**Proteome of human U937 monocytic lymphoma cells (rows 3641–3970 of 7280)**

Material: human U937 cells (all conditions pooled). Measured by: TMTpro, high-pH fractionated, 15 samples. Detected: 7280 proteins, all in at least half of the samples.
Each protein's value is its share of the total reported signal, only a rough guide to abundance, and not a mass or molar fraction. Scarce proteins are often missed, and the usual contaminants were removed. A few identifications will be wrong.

3641. KTI12 – Protein KTI12 homolog: 62 ppm
3642. IMP3 – U3 small nucleolar ribonucleoprotein protein IMP3: 62 ppm
3643. DGCR8 – Microprocessor complex subunit DGCR8: 62 ppm
3644. PAG1 – Phosphoprotein associated with glycosphingolipid-enriched microdomains 1: 62 ppm
3645. ATP1B1 – Sodium/potassium-transporting ATPase subunit beta-1: 62 ppm
3646. NT5C3A – Cytosolic 5'-nucleotidase 3A: 62 ppm
3647. LIN7C – Protein lin-7 homolog C: 62 ppm
3648. ENOSF1 – Mitochondrial enolase superfamily member 1: 62 ppm
3649. ZNF592 – Zinc finger protein 592: 62 ppm
3650. POTEJ – POTE ankyrin domain family member J: 62 ppm
3651. EARS2 – Nondiscriminating glutamyl-tRNA synthetase EARS2, mitochondrial: 62 ppm
3652. CDC7 – Cell division cycle 7-related protein kinase: 62 ppm
3653. KDM5A – Lysine-specific demethylase 5A: 62 ppm
3654. COPS8 – COP9 signalosome complex subunit 8: 62 ppm
3655. LSM12 – Protein LSM12: 62 ppm
3656. SPG7 – Mitochondrial inner membrane m-AAA protease component paraplegin: 62 ppm
3657. PURB – Transcriptional regulator protein Pur-beta: 62 ppm
3658. NCF4 – Neutrophil cytosol factor 4: 61 ppm
3659. GNB2 – Guanine nucleotide-binding protein G(I)/G(S)/G(T) subunit beta-2: 61 ppm
3660. ZCCHC9 – Zinc finger CCHC domain-containing protein 9: 61 ppm
3661. DTL – Denticleless protein homolog: 61 ppm
3662. CKAP2L – Cytoskeleton-associated protein 2-like: 61 ppm
3663. TIMM10 – Mitochondrial import inner membrane translocase subunit Tim10: 61 ppm
3664. APC – Adenomatous polyposis coli protein: 61 ppm
3665. PMS2 – Mismatch repair endonuclease PMS2: 61 ppm
3666. FAU – Ubiquitin-like FUBI-ribosomal protein eS30 fusion protein: 61 ppm
3667. CMC4 – Cx9C motif-containing protein 4: 61 ppm
3668. UROD – Uroporphyrinogen decarboxylase: 61 ppm
3669. POLR2H – DNA-directed RNA polymerases I, II, and III subunit RPABC3: 61 ppm
3670. ATRN – Attractin: 61 ppm
3671. PTRH2 – Peptidyl-tRNA hydrolase 2, mitochondrial: 61 ppm
3672. MRPL9 – Large ribosomal subunit protein bL9m: 61 ppm
3673. CAMK1D – Calcium/calmodulin-dependent protein kinase type 1D: 61 ppm
3674. RPF1 – Ribosome production factor 1: 61 ppm
3675. CUX1 – Homeobox protein cut-like 1: 61 ppm
3676. TRIM59 – Tripartite motif-containing protein 59: 61 ppm
3677. CD63 – CD63 antigen: 61 ppm
3678. TMSB4X – Thymosin beta-4: 61 ppm
3679. UBAC2 – Ubiquitin-associated domain-containing protein 2: 61 ppm
3680. DARS2 – Aspartate--tRNA ligase, mitochondrial: 61 ppm
3681. IL18 – Interleukin-18: 61 ppm
3682. SNUPN – Snurportin-1: 61 ppm
3683. SHKBP1 – SH3KBP1-binding protein 1: 61 ppm
3684. DHODH – Dihydroorotate dehydrogenase (quinone), mitochondrial: 61 ppm
3685. RPP40 – Ribonuclease P protein subunit p40: 61 ppm
3686. THOC7 – THO complex subunit 7: 61 ppm
3687. IPO13 – Importin-13: 61 ppm
3688. MAP4K5 – Mitogen-activated protein kinase kinase kinase kinase 5: 61 ppm
3689. NAA16 – N-alpha-acetyltransferase 16, NatA auxiliary subunit: 61 ppm
3690. LIMD1 – LIM domain-containing protein 1: 61 ppm
3691. RDH14 – Retinol dehydrogenase 14: 61 ppm
3692. TTI2 – TELO2-interacting protein 2: 61 ppm
3693. PHF10 – PHD finger protein 10: 61 ppm
3694. MPC2 – Mitochondrial pyruvate carrier 2: 61 ppm
3695. DSN1 – Kinetochore-associated protein DSN1 homolog: 61 ppm
3696. CC2D1B – Coiled-coil and C2 domain-containing protein 1B: 61 ppm
3697. VPS50 – Syndetin: 60 ppm
3698. GPALPP1 – GPALPP motifs-containing protein 1: 60 ppm
3699. MAZ – Myc-associated zinc finger protein: 60 ppm
3700. PDCD2 – Programmed cell death protein 2: 60 ppm
3701. RICTOR – Rapamycin-insensitive companion of mTOR: 60 ppm
3702. ENOPH1 – Enolase-phosphatase E1: 60 ppm
3703. AP3S1 – AP-3 complex subunit sigma-1: 60 ppm
3704. IFT27 – Intraflagellar transport protein 27 homolog: 60 ppm
3705. COX7A2 – Cytochrome c oxidase subunit 7A2, mitochondrial: 60 ppm
3706. GPR108 – Protein GPR108: 60 ppm
3707. SETX – Probable helicase senataxin: 60 ppm
3708. FRA10AC1 – Protein FRA10AC1: 60 ppm
3709. EXOSC3 – Exosome complex component RRP40: 60 ppm
3710. RAMAC – RNA guanine-N7 methyltransferase activating subunit: 60 ppm
3711. PLD3 – 5'-3' exonuclease PLD3: 60 ppm
3712. CD69 – Early activation antigen CD69: 60 ppm
3713. STAT6 – Signal transducer and activator of transcription 6: 60 ppm
3714. NRDE2 – Nuclear exosome regulator NRDE2: 60 ppm
3715. CEP350 – Centrosome-associated protein 350: 60 ppm
3716. NDUFB6 – NADH dehydrogenase [ubiquinone] 1 beta subcomplex subunit 6: 60 ppm
3717. MED6 – Mediator of RNA polymerase II transcription subunit 6: 60 ppm
3718. CDCA5 – Sororin: 60 ppm
3719. ASF1A – Histone chaperone ASF1A: 60 ppm
3720. BPNT2 – Golgi-resident adenosine 3',5'-bisphosphate 3'-phosphatase: 60 ppm
3721. NUDT16L1 – Tudor-interacting repair regulator protein: 60 ppm
3722. KANK2 – KN motif and ankyrin repeat domain-containing protein 2: 60 ppm
3723. CEP41 – Centrosomal protein of 41 kDa: 60 ppm
3724. ABCC4 – ATP-binding cassette sub-family C member 4: 60 ppm
3725. YRDC – Threonylcarbamoyl-AMP synthase: 60 ppm
3726. MYSM1 – Deubiquitinase MYSM1: 60 ppm
3727. ARMH3 – Armadillo-like helical domain-containing protein 3: 60 ppm
3728. CUTA – Protein CutA: 60 ppm
3729. CABIN1 – Calcineurin-binding protein cabin-1: 60 ppm
3730. ABCC1 – Multidrug resistance-associated protein 1: 60 ppm
3731. KMT2B – Histone-lysine N-methyltransferase 2B: 60 ppm
3732. DMAC2L – ATP synthase subunit s, mitochondrial: 60 ppm
3733. LIPA – Lysosomal acid lipase/cholesteryl ester hydrolase: 59 ppm
3734. SIKE1 – Suppressor of IKBKE 1: 59 ppm
3735. BANP – Protein BANP: 59 ppm
3736. TRA2A – Transformer-2 protein homolog alpha: 59 ppm
3737. GINS3 – DNA replication complex GINS protein PSF3: 59 ppm
3738. CDC20 – Cell division cycle protein 20 homolog: 59 ppm
3739. BUD23 – 18S rRNA (guanine-N(7))-methyltransferase: 59 ppm
3740. GOLM1 – Golgi membrane protein 1: 59 ppm
3741. COPS7B – COP9 signalosome complex subunit 7b: 59 ppm
3742. ABHD12 – Lysophosphatidylserine lipase ABHD12: 59 ppm
3743. DNAJB6 – DnaJ homolog subfamily B member 6: 59 ppm
3744. PLEKHO2 – Pleckstrin homology domain-containing family O member 2: 59 ppm
3745. RAP2B – Ras-related protein Rap-2b: 59 ppm
3746. RAB32 – Ras-related protein Rab-32: 59 ppm
3747. AFG2B – ATPase family gene 2 protein homolog B: 59 ppm
3748. SENP1 – Sentrin-specific protease 1: 59 ppm
3749. ASCC1 – Activating signal cointegrator 1 complex subunit 1: 59 ppm
3750. MNAT1 – CDK-activating kinase assembly factor MAT1: 59 ppm
3751. VRK3 – Serine/threonine-protein kinase VRK3: 59 ppm
3752. DLGAP4 – Disks large-associated protein 4: 59 ppm
3753. GRB10 – Growth factor receptor-bound protein 10: 59 ppm
3754. EDEM3 – ER degradation-enhancing alpha-mannosidase-like protein 3: 59 ppm
3755. COG3 – Conserved oligomeric Golgi complex subunit 3: 59 ppm
3756. CKS1B – Cyclin-dependent kinases regulatory subunit 1: 59 ppm
3757. VAV2 – Guanine nucleotide exchange factor VAV2: 59 ppm
3758. DCAF8 – DDB1- and CUL4-associated factor 8: 59 ppm
3759. SNF8 – Vacuolar-sorting protein SNF8: 59 ppm
3760. COA3 – Cytochrome c oxidase assembly factor 3 homolog, mitochondrial: 59 ppm
3761. EXOC6 – Exocyst complex component 6: 59 ppm
3762. KBTBD11 – Kelch repeat and BTB domain-containing protein 11: 59 ppm
3763. NDUFB5 – NADH dehydrogenase [ubiquinone] 1 beta subcomplex subunit 5, mitochondrial: 59 ppm
3764. MTR – Methionine synthase: 59 ppm
3765. ARMC10 – Armadillo repeat-containing protein 10: 59 ppm
3766. YEATS2 – YEATS domain-containing protein 2: 59 ppm
3767. AAR2 – Protein AAR2 homolog: 59 ppm
3768. GSTZ1 – Maleylacetoacetate isomerase: 59 ppm
3769. TRMT2A – tRNA (uracil-5-)-methyltransferase homolog A: 58 ppm
3770. POM121C – Nuclear envelope pore membrane protein POM 121C: 58 ppm
3771. PLXND1 – Plexin-D1: 58 ppm
3772. NDUFB9 – NADH dehydrogenase [ubiquinone] 1 beta subcomplex subunit 9: 58 ppm
3773. SH3PXD2B – SH3 and PX domain-containing protein 2B: 58 ppm
3774. FDX1 – Adrenodoxin, mitochondrial: 58 ppm
3775. TMEM205 – Transmembrane protein 205: 58 ppm
3776. NRBF2 – Nuclear receptor-binding factor 2: 58 ppm
3777. SZRD1 – SUZ RNA-binding domain-containing: 58 ppm
3778. EMC3 – ER membrane protein complex subunit 3: 58 ppm
3779. PDP1 – [Pyruvate dehydrogenase [acetyl-transferring]]-phosphatase 1, mitochondrial: 58 ppm
3780. RAB27B – Ras-related protein Rab-27B: 58 ppm
3781. HYPK – Huntingtin-interacting protein K: 58 ppm
3782. ITPK1 – Inositol-tetrakisphosphate 1-kinase: 58 ppm
3783. SPOUT1 – 28S rRNA (uridine-N(3))-methyltransferase: 58 ppm
3784. TAB1 – TGF-beta-activated kinase 1 and MAP3K7-binding protein 1: 58 ppm
3785. ASF1B – Histone chaperone ASF1B: 58 ppm
3786. ATP11C – Phospholipid-transporting ATPase IG: 58 ppm
3787. DENND10 – DENN domain-containing protein 10: 58 ppm
3788. STXBP5 – Syntaxin-binding protein 5: 58 ppm
3789. SLC33A1 – Acetyl-coenzyme A transporter 1: 58 ppm
3790. PRPSAP2 – Phosphoribosyl pyrophosphate synthase-associated protein 2: 58 ppm
3791. OTUD4 – OTU domain-containing protein 4: 58 ppm
3792. DYM – Dymeclin: 58 ppm
3793. HLCS – Biotin--protein ligase: 58 ppm
3794. RFT1 – Man(5)GlcNAc(2)-PP-dolichol translocation protein RFT1: 58 ppm
3795. SDE2 – Splicing regulator SDE2: 58 ppm
3796. TMEM38B – Trimeric intracellular cation channel type B: 58 ppm
3797. WASF1 – Actin-binding protein WASF1: 58 ppm
3798. SQLE – Squalene monooxygenase: 57 ppm
3799. NENF – Neudesin: 57 ppm
3800. MRRF – Ribosome-recycling factor, mitochondrial: 57 ppm
3801. SLC25A6 – ADP/ATP translocase 3: 57 ppm
3802. KDM1B – Lysine-specific histone demethylase 2: 57 ppm
3803. TMED1 – Transmembrane emp24 domain-containing protein 1: 57 ppm
3804. STX8 – Syntaxin-8: 57 ppm
3805. PTRHD1 – Putative peptidyl-tRNA hydrolase PTRHD1: 57 ppm
3806. MICAL3 – [F-actin]-monooxygenase MICAL3: 57 ppm
3807. GSDMD – Gasdermin-D: 57 ppm
3808. PRCC – Proline-rich protein PRCC: 57 ppm
3809. RIOK2 – Serine/threonine-protein kinase RIO2: 57 ppm
3810. TUBB4B – Tubulin beta-4B chain: 57 ppm
3811. ITCH – E3 ubiquitin-protein ligase Itchy homolog: 57 ppm
3812. FLYWCH2 – FLYWCH family member 2: 57 ppm
3813. EMC7 – Endoplasmic reticulum membrane protein complex subunit 7: 57 ppm
3814. DNASE2 – Deoxyribonuclease-2-alpha: 57 ppm
3815. CACUL1 – CDK2-associated and cullin domain-containing protein 1: 57 ppm
3816. RPAP1 – RNA polymerase II-associated protein 1: 57 ppm
3817. NDUFS4 – NADH dehydrogenase [ubiquinone] iron-sulfur protein 4, mitochondrial: 57 ppm
3818. HINT3 – Adenosine 5'-monophosphoramidase HINT3: 57 ppm
3819. ZNF706 – Zinc finger protein 706: 57 ppm
3820. NSMCE2 – E3 SUMO-protein ligase NSE2: 57 ppm
3821. VMA21 – Vacuolar ATPase assembly integral membrane protein VMA21: 57 ppm
3822. POLR3F – DNA-directed RNA polymerase III subunit RPC6: 57 ppm
3823. PIAS1 – E3 SUMO-protein ligase PIAS1: 57 ppm
3824. TIMM8A – Mitochondrial import inner membrane translocase subunit Tim8 A: 57 ppm
3825. INPP4A – Inositol polyphosphate-4-phosphatase type I A: 57 ppm
3826. NMNAT1 – Nicotinamide/nicotinic acid mononucleotide adenylyltransferase 1: 57 ppm
3827. DPY30 – Protein dpy-30 homolog: 57 ppm
3828. RAC2 – Ras-related C3 botulinum toxin substrate 2: 57 ppm
3829. NTMT1 – N-terminal Xaa-Pro-Lys N-methyltransferase 1: 57 ppm
3830. MRPL28 – Large ribosomal subunit protein bL28m: 57 ppm
3831. ERG28 – Ergosterol biosynthetic protein 28 homolog: 57 ppm
3832. CEP128 – Centrosomal protein of 128 kDa: 57 ppm
3833. PEX3 – Peroxisomal biogenesis factor 3: 57 ppm
3834. UBQLN4 – Ubiquilin-4: 57 ppm
3835. LRSAM1 – E3 ubiquitin-protein ligase LRSAM1: 57 ppm
3836. ABHD14B – Putative protein-lysine deacylase ABHD14B: 57 ppm
3837. THAP12 – 52 kDa repressor of the inhibitor of the protein kinase: 57 ppm
3838. RILPL2 – RILP-like protein 2: 57 ppm
3839. PPP1R12C – Protein phosphatase 1 regulatory subunit 12C: 57 ppm
3840. SYPL1 – Synaptophysin-like protein 1: 57 ppm
3841. ZWINT – Outer kinetochore KNL1 complex subunit ZWINT: 57 ppm
3842. CDK16 – Cyclin-dependent kinase 16: 57 ppm
3843. EDRF1 – Erythroid differentiation-related factor 1: 57 ppm
3844. SIPA1L1 – Signal-induced proliferation-associated 1-like protein 1: 57 ppm
3845. GNPDA1 – Glucosamine-6-phosphate deaminase 1: 57 ppm
3846. GLE1 – mRNA export factor GLE1: 57 ppm
3847. TMEM209 – Transmembrane protein 209: 57 ppm
3848. DERPC – Decreased expression in renal and prostate cancer protein: 56 ppm
3849. TLK1 – Serine/threonine-protein kinase tousled-like 1: 56 ppm
3850. ZBTB33 – Transcriptional regulator Kaiso: 56 ppm
3851. HSPA13 – Heat shock 70 kDa protein 13: 56 ppm
3852. TMEM192 – Transmembrane protein 192: 56 ppm
3853. AKT1 – RAC-alpha serine/threonine-protein kinase: 56 ppm
3854. CAMLG – Guided entry of tail-anchored proteins factor CAMLG: 56 ppm
3855. ELF1 – ETS-related transcription factor Elf-1: 56 ppm
3856. C19orf47 – Uncharacterized protein C19orf47: 56 ppm
3857. HLA-E – HLA class I histocompatibility antigen, alpha chain E: 56 ppm
3858. GPAT4 – Glycerol-3-phosphate acyltransferase 4: 56 ppm
3859. SUV39H1 – Histone-lysine N-methyltransferase SUV39H1: 56 ppm
3860. GAMT – Guanidinoacetate N-methyltransferase: 56 ppm
3861. ADAP1 – Arf-GAP with dual PH domain-containing protein 1: 56 ppm
3862. TMED2 – Transmembrane emp24 domain-containing protein 2: 56 ppm
3863. TAOK1 – Serine/threonine-protein kinase TAO1: 56 ppm
3864. ARID3B – AT-rich interactive domain-containing protein 3B: 56 ppm
3865. IGFBP7 – Insulin-like growth factor-binding protein 7: 56 ppm
3866. MED28 – Mediator of RNA polymerase II transcription subunit 28: 56 ppm
3867. STAT2 – Signal transducer and activator of transcription 2: 56 ppm
3868. ARHGAP15 – Rho GTPase-activating protein 15: 56 ppm
3869. CETN2 – Centrin-2: 56 ppm
3870. PRORP – Mitochondrial ribonuclease P catalytic subunit: 56 ppm
3871. TARBP2 – RISC-loading complex subunit TARBP2: 56 ppm
3872. ATG16L1 – Autophagy-related protein 16-1: 56 ppm
3873. CORO1B – Coronin-1B: 56 ppm
3874. ELL – RNA polymerase II elongation factor ELL: 56 ppm
3875. FBXO22 – F-box only protein 22: 56 ppm
3876. GINS1 – DNA replication complex GINS protein PSF1: 56 ppm
3877. CENPU – Centromere protein U: 56 ppm
3878. LYPLAL1 – Lysophospholipase-like protein 1: 56 ppm
3879. ARHGAP19 – Rho GTPase-activating protein 19: 56 ppm
3880. NUP42 – Nucleoporin NUP42: 56 ppm
3881. CRBN – Protein cereblon: 56 ppm
3882. SPG11 – Spatacsin: 56 ppm
3883. AGPAT5 – 1-acyl-sn-glycerol-3-phosphate acyltransferase epsilon: 56 ppm
3884. POLRMT – DNA-directed RNA polymerase, mitochondrial: 56 ppm
3885. CDK11B – Cyclin-dependent kinase 11B: 55 ppm
3886. PSD4 – PH and SEC7 domain-containing protein 4: 55 ppm
3887. IQGAP3 – Ras GTPase-activating-like protein IQGAP3: 55 ppm
3888. RDH13 – Retinol dehydrogenase 13: 55 ppm
3889. RBM15B – Putative RNA-binding protein 15B: 55 ppm
3890. CASP6 – Caspase-6: 55 ppm
3891. TUBB6 – Tubulin beta-6 chain: 55 ppm
3892. EPDR1 – Mammalian ependymin-related protein 1: 55 ppm
3893. ATP6AP1 – V-type proton ATPase subunit S1: 55 ppm
3894. GLTP – Glycolipid transfer protein: 55 ppm
3895. VSIR – V-type immunoglobulin domain-containing suppressor of T-cell activation: 55 ppm
3896. NEDD4L – E3 ubiquitin-protein ligase NEDD4-like: 55 ppm
3897. ATG2B – Autophagy-related protein 2 homolog B: 55 ppm
3898. ENG – Endoglin: 55 ppm
3899. MRPL48 – Large ribosomal subunit protein mL48: 55 ppm
3900. ST6GAL1 – Beta-galactoside alpha-2,6-sialyltransferase 1: 55 ppm
3901. BCAP29 – B-cell receptor-associated protein 29: 55 ppm
3902. PRKACB – cAMP-dependent protein kinase catalytic subunit beta: 55 ppm
3903. PAXX – Protein PAXX: 55 ppm
3904. CCNK – Cyclin-K: 55 ppm
3905. SNX17 – Sorting nexin-17: 55 ppm
3906. PLXNA1 – Plexin-A1: 55 ppm
3907. TCAF1 – TRPM8 channel-associated factor 1: 55 ppm
3908. EXOSC2 – Exosome complex component RRP4: 55 ppm
3909. CFAP20 – Cilia- and flagella-associated protein 20: 55 ppm
3910. GOLPH3L – Golgi phosphoprotein 3-like: 55 ppm
3911. CPSF4 – Cleavage and polyadenylation specificity factor subunit 4: 55 ppm
3912. PPP2R5A – Serine/threonine-protein phosphatase 2A 56 kDa regulatory subunit alpha isoform: 55 ppm
3913. MARCHF5 – E3 ubiquitin-protein ligase MARCHF5: 55 ppm
3914. SVIL – Supervillin: 54 ppm
3915. TRAM1 – Translocating chain-associated membrane protein 1: 54 ppm
3916. RAB8B – Ras-related protein Rab-8B: 54 ppm
3917. ABI1 – Abl interactor 1: 54 ppm
3918. TXNRD2 – Thioredoxin reductase 2, mitochondrial: 54 ppm
3919. PTMS – Parathymosin: 54 ppm
3920. SLU7 – Pre-mRNA-splicing factor SLU7: 54 ppm
3921. PIP4K2B – Phosphatidylinositol 5-phosphate 4-kinase type-2 beta: 54 ppm
3922. TOR1AIP2 – Torsin-1A-interacting protein 2: 54 ppm
3923. ZMIZ1 – Zinc finger MIZ domain-containing protein 1: 54 ppm
3924. HDGFL3 – Hepatoma-derived growth factor-related protein 3: 54 ppm
3925. RAB11FIP5 – Rab11 family-interacting protein 5: 54 ppm
3926. BLTP3B – Bridge-like lipid transfer protein family member 3B: 54 ppm
3927. PRAG1 – Inactive tyrosine-protein kinase PRAG1: 54 ppm
3928. CNPY2 – Protein canopy homolog 2: 54 ppm
3929. RHOT1 – Mitochondrial Rho GTPase 1: 54 ppm
3930. ACOT13 – Acyl-coenzyme A thioesterase 13: 54 ppm
3931. COQ5 – 2-methoxy-6-polyprenyl-1,4-benzoquinol methylase, mitochondrial: 54 ppm
3932. MCEE – Methylmalonyl-CoA epimerase, mitochondrial: 54 ppm
3933. EOGT – EGF domain-specific O-linked N-acetylglucosamine transferase: 54 ppm
3934. CEP192 – Centrosomal protein of 192 kDa: 54 ppm
3935. CCDC137 – Coiled-coil domain-containing protein 137: 54 ppm
3936. RHOT2 – Mitochondrial Rho GTPase 2: 54 ppm
3937. DCTD – Deoxycytidylate deaminase: 54 ppm
3938. RABEP2 – Rab GTPase-binding effector protein 2: 54 ppm
3939. LAMTOR2 – Ragulator complex protein LAMTOR2: 54 ppm
3940. MED29 – Mediator of RNA polymerase II transcription subunit 29: 54 ppm
3941. ZDHHC5 – Palmitoyltransferase ZDHHC5: 54 ppm
3942. ZFPL1 – Zinc finger protein-like 1: 54 ppm
3943. EYA3 – Protein phosphatase EYA3: 54 ppm
3944. KRI1 – Protein KRI1 homolog: 54 ppm
3945. GCFC2 – Intron Large complex component GCFC2: 53 ppm
3946. NSUN6 – tRNA (cytosine(72)-C(5))-methyltransferase NSUN6: 53 ppm
3947. POC5 – Centrosomal protein POC5: 53 ppm
3948. SPI1 – Transcription factor PU.1: 53 ppm
3949. FOXP4 – Forkhead box protein P4: 53 ppm
3950. FAM76B – Protein FAM76B: 53 ppm
3951. IRF2 – Interferon regulatory factor 2: 53 ppm
3952. UBE2L6 – Ubiquitin/ISG15-conjugating enzyme E2 L6: 53 ppm
3953. COX7A2L – Cytochrome c oxidase subunit 7A2-like, mitochondrial: 53 ppm
3954. SKA1 – SKA complex subunit 1: 53 ppm
3955. CLP1 – Polyribonucleotide 5'-hydroxyl-kinase Clp1: 53 ppm
3956. WRN – Bifunctional 3'-5' exonuclease/ATP-dependent helicase WRN: 53 ppm
3957. LRRC20 – Leucine-rich repeat-containing protein 20: 53 ppm
3958. TTC39C – Tetratricopeptide repeat protein 39C: 53 ppm
3959. PEF1 – Peflin: 53 ppm
3960. CWF19L2 – CWF19-like protein 2: 53 ppm
3961. TPP1 – Tripeptidyl-peptidase 1: 53 ppm
3962. COQ9 – Ubiquinone biosynthesis protein COQ9, mitochondrial: 53 ppm
3963. WDR26 – WD repeat-containing protein 26: 53 ppm
3964. UTP23 – rRNA-processing protein UTP23 homolog: 53 ppm
3965. WDR4 – tRNA (guanine-N(7)-)-methyltransferase non-catalytic subunit WDR4: 53 ppm
3966. MYB – Transcriptional activator Myb: 53 ppm
3967. LRRFIP2 – Leucine-rich repeat flightless-interacting protein 2: 53 ppm
3968. DMAC2 – Distal membrane-arm assembly complex protein 2: 53 ppm
3969. PRR12 – Proline-rich protein 12: 53 ppm
3970. SMTN – Smoothelin: 53 ppm